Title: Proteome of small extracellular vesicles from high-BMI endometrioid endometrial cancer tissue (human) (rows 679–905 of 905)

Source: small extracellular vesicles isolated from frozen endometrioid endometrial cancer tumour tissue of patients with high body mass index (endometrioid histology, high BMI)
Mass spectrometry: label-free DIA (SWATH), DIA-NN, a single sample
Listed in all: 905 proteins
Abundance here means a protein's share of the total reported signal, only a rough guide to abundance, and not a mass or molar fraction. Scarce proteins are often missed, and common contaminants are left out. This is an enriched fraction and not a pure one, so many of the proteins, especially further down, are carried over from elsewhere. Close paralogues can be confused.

symbol	description	share (ppm)
PLTP	Phospholipid transfer protein	95
TMEM165	Putative divalent cation/proton antiporter TMEM165	95
ITGA1	Integrin alpha-1	95
HNRNPR	Heterogeneous nuclear ribonucleoprotein R	94
APMAP	Adipocyte plasma membrane-associated protein	93
TPM4	Tropomyosin alpha-4 chain	91
CRABP2	Cellular retinoic acid-binding protein 2	91
APEH	Acylamino-acid-releasing enzyme	91
MYDGF	Myeloid-derived growth factor	91
PSMC3	26S proteasome regulatory subunit 6A	90
PSMC4	26S proteasome regulatory subunit 6B	90
RAB3D	Ras-related protein Rab-3D	90
MACF1	Microtubule-actin cross-linking factor 1, isoforms 1/2/3/5	90
COL14A1	Collagen alpha-1(XIV) chain	90
CAD	Multifunctional protein CAD	90
PGM1	Phosphoglucomutase-1	89
DKK4	Dickkopf-related protein 4	89
GALNT7	N-acetylgalactosaminyltransferase 7	89
HAPLN3	Hyaluronan and proteoglycan link protein 3	89
DNAJC10	DnaJ homolog subfamily C member 10	88
PAFAH1B2	Platelet-activating factor acetylhydrolase IB subunit alpha2	87
VWA1	von Willebrand factor A domain-containing protein 1	87
ANXA3	Annexin A3	86
MYL9	Myosin regulatory light polypeptide 9	85
VDAC1	Non-selective voltage-gated ion channel VDAC1	84
COL6A1	Collagen alpha-1(VI) chain	84
NUCB1	Nucleobindin-1	84
DDX17	Probable ATP-dependent RNA helicase DDX17	84
PTK7	Inactive tyrosine-protein kinase 7	84
RCN1	Reticulocalbin-1	84
DSTN	Destrin	83
SOD1	Superoxide dismutase [Cu-Zn]	83
SEPTIN11	Septin-11	83
RDH11	Retinol dehydrogenase 11	82
DCTN2	Dynactin subunit 2	82
VPS29	Vacuolar protein sorting-associated protein 29	82
GALNT4	Polypeptide N-acetylgalactosaminyltransferase 4	82
TMED7	Transmembrane emp24 domain-containing protein 7	81
MARS1	Methionine--tRNA ligase, cytoplasmic	81
GPX1	Glutathione peroxidase 1	80
PCYOX1	Prenylcysteine oxidase 1	80
ATP5PB	ATP synthase peripheral stalk subunit b, mitochondrial	80
NAPA	Alpha-soluble NSF attachment protein	79
ATP5ME	ATP synthase F(0) complex subunit e, mitochondrial	79
EIF3C	Eukaryotic translation initiation factor 3 subunit C	79
ERAP1	Endoplasmic reticulum aminopeptidase 1	78
AOC1	Diamine oxidase [copper-containing]	78
PPP2R1A	Serine/threonine-protein phosphatase 2A 65 kDa regulatory subunit A alpha isoform	78
CNPY2	Protein canopy homolog 2	78
CAMP	Cathelicidin antimicrobial peptide	78
RPL23	Large ribosomal subunit protein uL14	77
ROCK2	Rho-associated protein kinase 2	77
FAM20B	Glycosaminoglycan xylosylkinase	77
ITGAV	Integrin alpha-V	77
CD14	Monocyte differentiation antigen CD14	76
ATP13A1	Endoplasmic reticulum transmembrane helix translocase	76
ESYT1	Extended synaptotagmin-1	75
STAT2	Signal transducer and activator of transcription 2	75
SLC25A3	Solute carrier family 25 member 3	75
ASS1	Argininosuccinate synthase	74
LAMC2	Laminin subunit gamma-2	74
AP2A1	AP-2 complex subunit alpha-1	73
GRN	Progranulin	73
EEF1B2	Elongation factor 1-beta	73
CPNE3	Copine-3	72
RNF213	E3 ubiquitin-protein ligase RNF213	72
SPTB	Spectrin beta chain, erythrocytic	70
MYH10	Myosin-10	70
XPNPEP1	Xaa-Pro aminopeptidase 1	69
TSPAN6	Tetraspanin-6	69
DCTN1	Dynactin subunit 1	69
NONO	Non-POU domain-containing octamer-binding protein	69
UBE2N	Ubiquitin-conjugating enzyme E2 N	68
ITIH1	Inter-alpha-trypsin inhibitor heavy chain H1	68
DHX9	ATP-dependent RNA helicase A	67
VTCN1	V-set domain-containing T-cell activation inhibitor 1	67
ATP1B3	Sodium/potassium-transporting ATPase subunit beta-3	67
HNRNPC	Heterogeneous nuclear ribonucleoproteins C1/C2	67
CRYZ	Quinone oxidoreductase	66
SET	Protein SET	65
LAMB3	Laminin subunit beta-3	65
GCA	Grancalcin	65
ILF2	Interleukin enhancer-binding factor 2	65
S100A9	Protein S100-A9	64
PTMS	Parathymosin	63
PCCA	Propionyl-CoA carboxylase alpha chain, mitochondrial	63
PRKCSH	Glucosidase 2 subunit beta	63
S100A8	Protein S100-A8	62
CALU	Calumenin	62
PSMD4	26S proteasome non-ATPase regulatory subunit 4	62
OTUB1	Ubiquitin thioesterase OTUB1	61
PRDX5	Peroxiredoxin-5, mitochondrial	61
PRRC1	Protein PRRC1	61
ATP5MG	ATP synthase F(0) complex subunit g, mitochondrial	61
MYO18A	Unconventional myosin-XVIIIa	60
PRPF8	Pre-mRNA-processing-splicing factor 8	60
TSN	Translin	60
DCXR	L-xylulose reductase	60
HM13	Signal peptide peptidase	59
DBT	Lipoamide acyltransferase component of branched-chain alpha-keto acid dehydrogenase complex, mitochondrial	59
SPINT1	Kunitz-type protease inhibitor 1	58
DLAT	Dihydrolipoyllysine-residue acetyltransferase component of pyruvate dehydrogenase complex, mitochondrial	58
GOLGA4	Golgin subfamily A member 4	58
CYB5R1	NADH-cytochrome b5 reductase 1	56
RPL23A	Large ribosomal subunit protein uL23	56
ERMP1	Endoplasmic reticulum metallopeptidase 1	56
RPS10	Small ribosomal subunit protein eS10	56
RECQL	ATP-dependent DNA helicase Q1	56
NCL	Nucleolin	56
MANF	Mesencephalic astrocyte-derived neurotrophic factor	56
THOC6	THO complex subunit 6	56
H3BN98	40S ribosomal protein S15a	56
TOR1AIP1	Torsin-1A-interacting protein 1	55
TMEM30A	Cell cycle control protein 50A	55
AFG3L2	Mitochondrial inner membrane m-AAA protease component AFG3L2	55
ACSL5	Long-chain-fatty-acid--CoA ligase 5	55
PABPC4	Polyadenylate-binding protein 4	55
TMSB10	Thymosin beta-10	55
HNRNPA3	Heterogeneous nuclear ribonucleoprotein A3	55
A1BG	Alpha-1B-glycoprotein	55
KIAA2013	Uncharacterized protein KIAA2013	55
PDIA5	Protein disulfide-isomerase A5	54
SPINT2	Kunitz-type protease inhibitor 2	52
GBA1	Lysosomal acid glucosylceramidase	52
FBL	rRNA 2'-O-methyltransferase fibrillarin	51
TFG	Protein TFG	51
SUPT16H	FACT complex subunit SPT16	51
MFAP2	Microfibrillar-associated protein 2	50
AIFM1	Apoptosis-inducing factor 1, mitochondrial	50
COL6A2	Collagen alpha-2(VI) chain	50
DDX39B	Spliceosome RNA helicase DDX39B	50
NIBAN2	Protein Niban 2	49
ARPC1A	Actin-related protein 2/3 complex subunit 1A	49
DYNC1LI1	Cytoplasmic dynein 1 light intermediate chain 1	49
VDAC2	Non-selective voltage-gated ion channel VDAC2	49
USP5	Ubiquitin carboxyl-terminal hydrolase 5	49
TUFM	Elongation factor Tu, mitochondrial	49
BAG2	BAG family molecular chaperone regulator 2	48
RAB25	Ras-related protein Rab-25	48
ATP6V0A1	V-type proton ATPase 116 kDa subunit a 1	48
NCEH1	Neutral cholesterol ester hydrolase 1	47
AACS	Acetoacetyl-CoA synthetase	47
RNPEP	Aminopeptidase B	47
SNAP23	Synaptosomal-associated protein 23	47
AK2	Adenylate kinase 2, mitochondrial	46
DECR1	2,4-dienoyl-CoA reductase [(3E)-enoyl-CoA-producing], mitochondrial	46
TMEM205	Transmembrane protein 205	46
SNX3	Sorting nexin-3	46
EIF3I	Eukaryotic translation initiation factor 3 subunit I	46
TBCA	Tubulin-specific chaperone A	46
DNPEP	Aspartyl aminopeptidase	45
NAP1L1	Nucleosome assembly protein 1-like 1	45
ENDOD1	Endonuclease domain-containing 1 protein	45
COL18A1	Collagen alpha-1(XVIII) chain	45
DDAH1	N(G),N(G)-dimethylarginine dimethylaminohydrolase 1	45
ATIC	Bifunctional purine biosynthesis protein ATIC	45
RTCB	RNA-splicing ligase RtcB homolog	44
LSR	Lipolysis-stimulated lipoprotein receptor	44
QARS1	Glutamine--tRNA ligase	43
DEK	Protein DEK	42
MRPL50	Large ribosomal subunit protein mL50	42
GLO1	Lactoylglutathione lyase	41
NOP2	28S rRNA (cytosine(4447)-C(5))-methyltransferase	41
PLIN3	Perilipin-3	41
RPS29	Small ribosomal subunit protein uS14	41
STAT3	Signal transducer and activator of transcription 3	40
AP1M2	AP-1 complex subunit mu-2	40
ACSL1	Long-chain-fatty-acid--CoA ligase 1	40
RPS17	Small ribosomal subunit protein eS17	39
LRRC59	Leucine-rich repeat-containing protein 59	39
PHGDH	D-3-phosphoglycerate dehydrogenase	39
HECTD3	E3 ubiquitin-protein ligase HECTD3	38
GLUD1	Glutamate dehydrogenase 1, mitochondrial	38
ATP5F1C	ATP synthase F(1) complex subunit gamma, mitochondrial	38
ST13	Hsc70-interacting protein	38
THOC1	THO complex subunit 1	38
SLC25A6	ADP/ATP translocase 3	38
CD163	Scavenger receptor cysteine-rich type 1 protein M130	37
ITGA3	Integrin alpha-3	37
RER1	Protein RER1	37
TPT1	Translationally-controlled tumor protein	36
BCAM	Basal cell adhesion molecule	36
EIF2S3	Eukaryotic translation initiation factor 2 subunit 3	35
MACROH2A1	Core histone macro-H2A.1	35
PBXIP1	Pre-B-cell leukemia transcription factor-interacting protein 1	34
FBN2	Fibrillin-2	34
TPR	Nucleoprotein TPR	34
ATP2C1	Calcium-transporting ATPase	34
SND1	Staphylococcal nuclease domain-containing protein 1	34
RAB14	Ras-related protein Rab-14	33
HSPA9	Stress-70 protein, mitochondrial	33
SQOR	Sulfide:quinone oxidoreductase, mitochondrial	33
GC	Vitamin D-binding protein	32
ARL6IP5	PRA1 family protein 3	32
HTRA1	Serine protease HTRA1	31
NOMO3	BOS complex subunit NOMO3	31
SLC34A2	Sodium-dependent phosphate transport protein 2B	31
DNAJC13	DnaJ homolog subfamily C member 13	31
EIF2S1	Eukaryotic translation initiation factor 2 subunit 1	30
YWHAH	14-3-3 protein eta	29
SRSF7	Serine/arginine-rich splicing factor 7	29
TGFBI	Transforming growth factor-beta-induced protein ig-h3	29
RNASET2	Ribonuclease T2	29
CAP1	Adenylyl cyclase-associated protein 1	28
SMARCA4	SWI/SNF-related matrix-associated actin-dependent regulator of chromatin subfamily A member 4	27
LTF	Lactotransferrin	27
COX4I1	Cytochrome c oxidase subunit 4 isoform 1, mitochondrial	26
FKBP4	Peptidyl-prolyl cis-trans isomerase FKBP4	26
PHB2	Prohibitin-2	26
ILK	Scaffold protein ILK	26
STT3A	Dolichyl-diphosphooligosaccharide--protein glycosyltransferase subunit STT3A	26
PHB1	Prohibitin 1	25
S100A10	Protein S100-A10	24
HNRNPA2B1	Heterogeneous nuclear ribonucleoproteins A2/B1	24
SEC23IP	SEC23-interacting protein	24
SORL1	Sortilin-related receptor	24
CGN	Cingulin	23
SF3A3	Splicing factor 3A subunit 3	23
NIPSNAP1	Protein NipSnap homolog 1	23
MESD	LRP chaperone MESD	22
HDLBP	Vigilin	22
AP3B1	AP-3 complex subunit beta-1	22
TOP2B	DNA topoisomerase 2-beta	21
PARP1	Poly [ADP-ribose] polymerase 1	16
NOP10	H/ACA ribonucleoprotein complex subunit 3	11
ILF3	Interleukin enhancer-binding factor 3	9.4
ATL3	Atlastin-3	8.8